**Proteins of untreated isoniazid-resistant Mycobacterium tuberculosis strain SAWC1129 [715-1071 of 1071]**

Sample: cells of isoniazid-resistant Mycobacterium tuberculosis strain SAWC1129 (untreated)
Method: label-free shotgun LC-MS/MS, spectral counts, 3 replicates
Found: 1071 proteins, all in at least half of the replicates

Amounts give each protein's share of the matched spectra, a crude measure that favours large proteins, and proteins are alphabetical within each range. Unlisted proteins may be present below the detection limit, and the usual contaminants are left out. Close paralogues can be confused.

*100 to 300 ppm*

| gene or accession | protein name |
| --- | --- |
| accA2 | Probable acetyl-/propionyl-coenzyme A carboxylase alpha chain (alpha subunit) AccA2: biotin carboxylase + biotin carboxyl carrier protein (BCCP) |
| accD2 | Probable biotin-dependent acyl-coenzyme A carboxylase beta2 subunit |
| agpS | Possible alkyldihydroxyacetonephosphate synthase AgpS (alkyl-DHAP synthase) (alkylglycerone-phosphate synthase) |
| amiB2 | Putative amidase AmiB2 |
| ansA | L-asparaginase |
| aroB | 3-dehydroquinate synthase |
| aspB | Valine--pyruvate aminotransferase |
| atpC | ATP synthase epsilon chain |
| atpF | ATP synthase subunit b |
| bcpB | Putative peroxiredoxin Rv1608c |
| bglS | Probable beta-glucosidase BglS (gentiobiase) (cellobiase) (beta-D-glucoside glucohydrolase) |
| bkdA | 3-methyl-2-oxobutanoate dehydrogenase subunit alpha |
| blaC | Beta-lactamase |
| bpoC | Putative non-heme bromoperoxidase BpoC |
| cadI | Cadmium-induced protein CadI |
| CCP42769 | Conserved protein |
| CCP42800 | Probable oxidoreductase |
| CCP42848 | Unknown protein |
| CCP42887 | Possible oxidoreductase |
| CCP42906 | Probable conserved transmembrane protein |
| CCP42951 | Probable aldehyde dehydrogenase |
| CCP42955 | Probable conserved membrane protein |
| CCP42967 | Possible transcriptional regulatory protein (probably TetR-family) |
| CCP42976 | Probable succinate dehydrogenase |
| CCP43062 | Conserved protein |
| CCP43068 | Probable iron-sulfur-binding reductase |
| CCP43077 | Probable conserved membrane protein |
| CCP43157 | Possible transmembrane protein |
| CCP43260 | Conserved protein |
| CCP43290 | Conserved protein |
| CCP43535 | Conserved protein |
| CCP43539 | Conserved protein |
| CCP43559 | Conserved protein |
| CCP43661 | Possible dioxygenase |
| CCP43662 | Possible lipid carrier protein or keto acyl-CoA thiolase |
| CCP43668 | Probable transposase |
| CCP43725 | Conserved hypothetical protein |
| CCP43756 | Unknown protein |
| CCP43769 | Probable transcriptional regulatory protein (probably TetR-family) |
| CCP43811 | Unknown protein |
| CCP43835 | Conserved protein |
| CCP43865 | Probable GTP binding protein |
| CCP43911 | Conserved protein |
| CCP44013 | Probable oxidoreductase |
| CCP44187 | Conserved hypothetical protein |
| CCP44202 | Unknown protein |
| CCP44217 | Probable unidentified antibiotic-transport ATP-binding protein ABC transporter |
| CCP44277 | Conserved protein |
| CCP44335 | Conserved protein |
| CCP44357 | Conserved protein |
| CCP44362 | Conserved protein |
| CCP44401 | Conserved protein |
| CCP44403 | Conserved hypothetical protein |
| CCP44432 | Probable second part of macrolide-transport ATP-binding protein ABC transporter |
| CCP44445 | Hypothetical protein |
| CCP44488 | Possible carboxylase |
| CCP44498 | Conserved protein |
| CCP44534 | Conserved protein |
| CCP44536 | Conserved protein |
| CCP44633 | Conserved protein |
| CCP44660 | Conserved hypothetical protein |
| CCP44746 | Conserved protein |
| CCP44797 | Conserved hypothetical protein |
| CCP44810 | Conserved transmembrane protein |
| CCP44815 | Conserved protein |
| CCP44949 | Conserved protein |
| CCP44959 | 1-acylglycerol-3-phosphate O-acyltransferase |
| CCP45197 | Conserved protein |
| CCP45200 | Conserved protein |
| CCP45201 | Conserved protein |
| CCP45344 | Conserved protein |
| CCP45478 | Conserved protein |
| CCP45492 | Conserved protein |
| CCP45494 | Conserved alanine and glycine and valine rich protein |
| CCP45564 | Probable alanine rich hydrolase |
| CCP45565 | Probable short-chain type dehydrogenase/reductase |
| CCP45658 | Probable short-chain type dehydrogenase/reductase |
| CCP45758 | Hypothetical protein |
| CCP45847 | Conserved protein |
| CCP45850 | Probable conserved ATP-binding protein ABC transporter |
| CCP45859 | Probable transcriptional regulatory protein (probably AsnC-family) |
| CCP45900 | Conserved protein |
| CCP45903 | Conserved hypothetical protein |
| CCP46026 | Conserved protein |
| CCP46052 | Possible triacylglycerol synthase (diacylglycerol acyltransferase) |
| CCP46056 | Conserved protein |
| CCP46075 | Conserved protein |
| CCP46092 | Probable transmembrane carbonic anhydrase (carbonate dehydratase) (carbonic dehydratase) |
| CCP46148 | Probable transposase fusion protein |
| CCP46260 | Conserved protein |
| CCP46512 | Conserved protein |
| CCP46524 | Conserved protein |
| CCP46545 | Conserved protein |
| CCP46552 | Possible oxidoreductase |
| CCP46606 | Probable oxidoreductase |
| CCP46692 | Unknown alanine rich protein |
| CCP46717 | Probable conserved membrane protein |
| choD | Cholesterol oxidase |
| coaA | Pantothenate kinase |
| coaBC | Coenzyme A biosynthesis bifunctional protein CoaBC |
| coaD | Phosphopantetheine adenylyltransferase |
| cobH | Precorrin-8X methylmutase |
| cobN | Cobalamin biosynthesis protein CobN |
| csoR | Copper-sensing transcriptional repressor CsoR |
| cspA | Probable cold shock protein A |
| ctaC | Cytochrome c oxidase subunit 2 |
| cyp140 | Putative cytochrome P450 140 |
| cysH | Adenosine 5'-phosphosulfate reductase |
| cysQ | 3'-phosphoadenosine 5'-phosphate phosphatase |
| dao | D-amino-acid oxidase |
| dcd | dCTP deaminase, dUMP-forming |
| ddl | D-alanine--D-alanine ligase |
| def | Peptide deformylase |
| deoA | Thymidine phosphorylase |
| disA | DNA integrity scanning protein DisA |
| dnaG | DNA primase |
| dnaJ2 | Chaperone protein DnaJ 2 |
| dnaX | DNA polymerase III subunit gamma/tau |
| dprE2 | Decaprenylphosphoryl-2-keto-beta-D-erythro-pentose reductase |
| dut | Deoxyuridine 5'-triphosphate nucleotidohydrolase |
| dxs | 1-deoxy-D-xylulose-5-phosphate synthase |
| eccD5 | ESX-5 secretion system protein EccD5 |
| efp | Elongation factor P |
| epiA | Probable nucleotide-sugar epimerase EpiA |
| espD | ESX-1 secretion-associated protein EspD |
| esxD | ESAT-6-like protein EsxD |
| ethA | FAD-containing monooxygenase EthA |
| fabD | Malonyl CoA-acyl carrier protein transacylase |
| fabH | Mycobacterial beta-ketoacyl-[acyl-carrier-protein] synthase III |
| fadA5 | Steroid 3-ketoacyl-CoA thiolase |
| fadD36 | Probable fatty-acid-CoA ligase FadD36 (fatty-acid-CoA synthetase) (fatty-acid-CoA synthase) |
| fadE1 | Probable acyl-CoA dehydrogenase FadE1 |
| fadE26 | Acyl-CoA dehydrogenase FadE26 |
| fadE36 | Possible acyl-CoA dehydrogenase FadE36 |
| fbpA | Diacylglycerol acyltransferase/mycolyltransferase Ag85A |
| fmt | Methionyl-tRNA formyltransferase |
| folE | GTP cyclohydrolase 1 |
| ftsY | Signal recognition particle receptor FtsY |
| galE1 | UDP-glucose 4-epimerase |
| galU |  |
| gcvH | Glycine cleavage system H protein |
| glbO | Group 2 truncated hemoglobin GlbO |
| glgB | 1,4-alpha-glucan branching enzyme GlgB |
| glmM | Phosphoglucosamine mutase |
| glmU | Bifunctional protein GlmU |
| glnA3 | Probable glutamine synthetase GlnA3 (glutamine synthase) (GS-I) |
| glnA4 | Probable glutamine synthetase GlnA4 (glutamine synthase) (GS-II) |
| gpm2 | Acid phosphatase |
| gpsA2 | Glycerol-3-phosphate dehydrogenase [NAD(P)+] 2 |
| hisC | Histidinol-phosphate aminotransferase |
| hisG | ATP phosphoribosyltransferase |
| hisI | Phosphoribosyl-AMP cyclohydrolase |
| hisS | Histidine--tRNA ligase |
| hpf | Ribosome hibernation promotion factor |
| hpt | Hypoxanthine-guanine phosphoribosyltransferase |
| hsaF | 4-hydroxy-2-oxohexanoate aldolase |
| icd-1 | Isocitrate dehydrogenase [NADP] 1 |
| ilvB1 | Acetolactate synthase large subunit IlvB1 |
| ilvH | Putative acetolactate synthase small subunit |
| iniC | Isoniazid-induced protein IniC |
| ispD | 2-C-methyl-D-erythritol 4-phosphate cytidylyltransferase |
| khpA | RNA-binding protein KhpA |
| leuD | 3-isopropylmalate dehydratase small subunit |
| lpqD | Probable conserved lipoprotein LpqD |
| lpqG | Probable conserved lipoprotein LpqG |
| lpqN | Lipoprotein LpqN |
| lprC | Possible lipoprotein LprC |
| lprF | Putative diacylated glycolipid transporter LprF |
| lprG | Lipoarabinomannan carrier protein LprG |
| ltp1 | Probable lipid-transfer protein Ltp1 |
| lysA | Diaminopimelate decarboxylase |
| map | Methionine aminopeptidase 2 |
| mazG | Nucleoside triphosphate pyrophosphohydrolase |
| mbcA | Mycobacterial cidal antitoxin MbcA |
| mbtN | Acyl-[acyl-carrier-protein] dehydrogenase MbtN |
| menF | Putative isochorismate synthase MenF |
| metH | Methionine synthase |
| mftD | Pre-mycofactocin synthase |
| mhuD | Heme oxygenase (mycobilin-producing) |
| moeW | Possible molybdopterin biosynthesis protein MoeW |
| mscL | Large-conductance mechanosensitive channel |
| mscR | S-nitrosomycothiol reductase MscR |
| mtcA2 | Carbonic anhydrase 2 |
| murD | UDP-N-acetylmuramoylalanine--D-glutamate ligase |
| nadA | Quinolinate synthase |
| nadE | Glutamine-dependent NAD(+) synthetase |
| narG | Nitrate reductase alpha subunit |
| nat | Arylamine N-acetyltransferase |
| nrdR | Transcriptional repressor NrdR |
| nuoD | NADH-quinone oxidoreductase subunit D |
| nuoE | NADH-quinone oxidoreductase subunit E |
| pafB | Protein PafB |
| papA3 | Acyltransferase PapA3 |
| pat | Aromatic amino acid aminotransferase |
| pcd | Probable piperideine-6-carboxilic acid dehydrogenase Pcd (piperideine-6-carboxylate dehydrogenase) |
| pcnA | Probable poly(A) polymerase PcnA (polynucleotide adenylyltransferase) (NTP polymerase) (RNA adenylating enzyme) (poly(A) polymerase) |
| pdtaS | Sensor histidine kinase PdtaS |
| PE_PGRS3 | PE-PGRS family protein PE_PGRS3 |
| pfkB | ATP-dependent 6-phosphofructokinase isozyme 2 |
| pheS | Phenylalanine--tRNA ligase alpha subunit |
| phoU1 | Phosphate-specific transport system accessory protein PhoU homolog 1 |
| phoU2 | Phosphate-specific transport system accessory protein PhoU homolog 2 |
| pknB | Serine/threonine-protein kinase PknB |
| pknH | Serine/threonine-protein kinase PknH |
| plsB | Glycerol-3-phosphate acyltransferase |
| plsC |  |
| ppiB | Probable peptidyl-prolyl cis-trans isomerase B |
| ppm1 | Bifunctional apolipoprotein N-acyltransferase/polyprenol monophosphomannose synthase |
| ppnK | NAD kinase |
| ppsA | Phenolphthiocerol/phthiocerol polyketide synthase subunit A |
| pptH | [Acyl-carrier-protein] phosphodiesterase PptH |
| prfA | Peptide chain release factor 1 |
| psd | Phosphatidylserine decarboxylase proenzyme |
| ptpB | Triple specificity protein phosphatase PtpB |
| purD | Phosphoribosylamine--glycine ligase |
| purE | N5-carboxyaminoimidazole ribonucleotide mutase |
| purN | Phosphoribosylglycinamide formyltransferase |
| purQ | Phosphoribosylformylglycinamidine synthase subunit PurQ |
| pyrB | Aspartate carbamoyltransferase catalytic subunit |
| pyrC | Dihydroorotase |
| pyrG | CTP synthase |
| qcrB | Cytochrome bc1 complex cytochrome b subunit |
| rbfA | Ribosome-binding factor A |
| recN | DNA repair protein RecN |
| rhlE | Probable ATP-dependent RNA helicase RhlE |
| ribBA | Riboflavin biosynthesis protein RibBA |
| rimP | Ribosome maturation factor RimP |
| rmlA | Glucose-1-phosphate thymidylyltransferase |
| rnj | Ribonuclease J |
| rpiB | Ribose-5-phosphate isomerase B |
| rplK | Large ribosomal subunit protein uL11 |
| rplN | Large ribosomal subunit protein uL14 |
| rpsL | Small ribosomal subunit protein uS12 |
| Rv0079 | Dormancy associated translation inhibitor |
| Rv0146 | Putative S-adenosyl-L-methionine-dependent methyltransferase Rv0146 |
| Rv0480c | Hydrolase Rv0480c |
| Rv0493c | Uncharacterized protein Rv0493c |
| Rv0547c | Fatty acyl-CoA reductase Rv0547c |
| Rv0635 | UPF0336 protein Rv0635 |
| Rv0637 | UPF0336 protein Rv0637 |
| Rv0669c | Neutral ceramidase |
| Rv0687 | Uncharacterized NAD-dependent oxidoreductase Rv0687 |
| Rv0759c | Uncharacterized HIT-like protein Rv0759c |
| Rv0769 | Uncharacterized oxidoreductase Rv0769 |
| Rv0785 | KsdD-like steroid dehydrogenase Rv0785 |
| Rv0880 | HTH-type transcriptional regulator Rv0880 |
| Rv0906 | Uncharacterized protein Rv0906 |
| Rv0910 | Toxin Rv0910 |
| Rv0954 | 34 kDa antigenic protein homolog |
| Rv1155 | F420H(2)-dependent reductase Rv1155 |
| Rv1178 | Probable aminotransferase Rv1178 |
| Rv1260 | Uncharacterized protein Rv1260 |
| Rv1319c | Uncharacterized protein Rv1319c |
| Rv1339 | Uncharacterized protein Rv1339 |
| Rv1341 | dITP/XTP pyrophosphatase |
| Rv1364c | Multidomain regulatory protein Rv1364c |
| Rv1421 | Nucleotide-binding protein Rv1421 |
| Rv1480 | Uncharacterized protein Rv1480 |
| Rv1533 | Putative monooxygenase Rv1533 |
| Rv1708 | Uncharacterized protein Rv1708 |
| Rv1829 | Uncharacterized protein Rv1829 |
| Rv1830 | Uncharacterized HTH-type transcriptional regulator Rv1830 |
| Rv1836c | Uncharacterized protein Rv1836c |
| Rv2006 | Uncharacterized glycosyl hydrolase Rv2006 |
| Rv2067c | Uncharacterized protein Rv2067c |
| Rv2149c | Purine nucleoside phosphorylase Rv2149c |
| Rv2212 | Uncharacterized protein Rv2212 |
| Rv2216 | Epimerase family protein Rv2216 |
| Rv2237 | Uncharacterized protein Rv2237 |
| Rv2250A | Protein Rv2250A |
| Rv2285 | Putative diacyglycerol O-acyltransferase Rv2285 |
| Rv2466c | Thioredoxin-like reductase Rv2466c |
| Rv2557 | Uncharacterized protein Rv2557 |
| Rv2563 | Uncharacterized ABC transporter permease Rv2563 |
| Rv2564 | Uncharacterized ABC transporter ATP-binding protein Rv2564 |
| Rv2565 | Uncharacterized NTE family protein Rv2565 |
| Rv2569c | Uncharacterized protein Rv2569c |
| Rv2613c | AP-4-A phosphorylase |
| Rv2850c | Uncharacterized protein Rv2850c |
| Rv2949c | Chorismate pyruvate-lyase |
| Rv3090 | Protease Rv3090 |
| Rv3134c | Universal stress protein Rv3134c |
| Rv3193c | UPF0182 protein Rv3193c |
| Rv3400 | Beta-phosphoglucomutase |
| Rv3404c | dTDP-4-amino-4,6-dideoxyglucose formyltransferase |
| Rv3818 | Putative Rieske 2Fe-2S iron-sulfur protein Rv3818 |
| scoA | Probable succinyl-CoA:3-ketoacid coenzyme A transferase subunit A |
| sdhA | Probable succinate dehydrogenase (flavoprotein subunit) SdhA (succinic dehydrogenase) (fumarate reductase) (fumarate dehydrogenase) (fumaric hydrogenase) |
| secBL | SecB-like chaperone Rv1957 |
| serB1 | Phosphoserine phosphatase SerB1 |
| serS | Serine--tRNA ligase |
| sirR | Probable transcriptional repressor SirR |
| sugC | Trehalose import ATP-binding protein SugC |
| tatD | Uncharacterized metal-dependent hydrolase TatD |
| trpD | Anthranilate phosphoribosyltransferase |
| tyrS | Tyrosine--tRNA ligase |
| ung | Uracil-DNA glycosylase |
| ureC | Urease subunit alpha |
| ureG | Urease accessory protein UreG |
| uvrA | UvrABC system protein A |
| vapB32 | Antitoxin VapB32 |
| vapB39 | Antitoxin VapB39 |
| vapC11 | Ribonuclease VapC11 |
| vapC2 | Ribonuclease VapC2 |
| vapC27 | Ribonuclease VapC27 |
| vapC44 | Ribonuclease VapC44 |
| vapC46 | Ribonuclease VapC46 |
| vapC51 | Ribonuclease VapC51 |
| zur | Zinc uptake regulation protein |
| zwf2 | Glucose-6-phosphate 1-dehydrogenase 2 |

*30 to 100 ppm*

| id | protein |
| --- | --- |
| acyP | Acylphosphatase |
| adhD | Putative alcohol dehydrogenase D |
| ahpE | Alkyl hydroperoxide reductase E |
| argH | Argininosuccinate lyase |
| CCP43124 | Possible secreted protein |
| CCP43429 | Probable membrane protein |
| CCP43687 | Possible bifunctional enzyme: 2-hydroxyhepta-2,4-diene-1,7-dioate isomerase (HHDD isomerase) + cyclase/dehydrase |
| CCP44287 | Probable methyltransferase |
| CCP44910 | Conserved protein |
| CCP45420 | Possible methyltransferase (methylase) |
| CCP45866 | Probable short chain alcohol dehydrogenase/reductase |
| CCP46034 | Conserved protein |
| CCP46643 | Possible acyltransferase |
| CCP46660 | Hypothetical protein |
| ceoB | TRK system potassium uptake protein CeoB |
| cydA | Probable integral membrane cytochrome D ubiquinol oxidase (subunit I) CydA (cytochrome BD-I oxidase subunit I) |
| cyp125 | Steroid C26-monooxygenase |
| cyp135B1 | Putative cytochrome P450 135B1 |
| fadD1 | Possible fatty-acid-CoA ligase FadD1 (fatty-acid-CoA synthetase) (fatty-acid-CoA synthase) |
| glpD1 | Glycerol-3-phosphate dehydrogenase 1 |
| glpQ2 | Probable glycerophosphodiester phosphodiesterase 2 |
| helY | Probable helicase HelY |
| hns | Histone-like protein Rv3852 |
| irtA | Mycobactin import ATP-binding/permease protein IrtA |
| lipD | Probable lipase LipD |
| lipR | Putative acetyl-hydrolase LipR |
| mshD | Mycothiol acetyltransferase |
| murA | UDP-N-acetylglucosamine 1-carboxyvinyltransferase |
| narH | Probable respiratory nitrate reductase (beta chain) NarH |
| nnr | Bifunctional NAD(P)H-hydrate repair enzyme Nnr |
| nuoB | NADH-quinone oxidoreductase subunit B |
| orn | Oligoribonuclease |
| pknE | Serine/threonine-protein kinase PknE |
| pknK | Serine/threonine-protein kinase PknK |
| ppx1 | Exopolyphosphatase 1 |
| priA | Probable replication restart protein PriA |
| ribF |  |
| Rv1289 | Uncharacterized protein Rv1289 |
| Rv1993c | Uncharacterized protein Rv1993c |
| Rv2001 | Uncharacterized protein Rv2001 |
| Rv2159c | Alkyl hydroperoxide reductase Rv2159c |
| Rv3198A | Putative glutaredoxin Rv3198A |
| Rv3342 | Uncharacterized methyltransferase Rv3342 |
| scpB | Possible segregation and condensation protein ScpB |
| tatA | Sec-independent protein translocase protein TatA |
| thrB | Homoserine kinase |
| yajC | Sec translocon accessory complex subunit YajC |